Title: peptidylprolyl isomerase (SCO1639) in Streptomyces coelicolor

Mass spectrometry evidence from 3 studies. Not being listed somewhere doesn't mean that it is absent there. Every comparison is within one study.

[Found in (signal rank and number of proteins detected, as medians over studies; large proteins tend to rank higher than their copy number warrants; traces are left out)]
- cultured cells [no. 380 of 2000 (3 studies, 200 to 1000)]

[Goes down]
- Streptomyces coelicolor colonies grown on SFM agar | strain 2H1I vs wild type | 2.9x (n=3)
- Streptomyces coelicolor colonies grown on SFM agar | strain 9H1A vs wild type | 3.7x (n=3)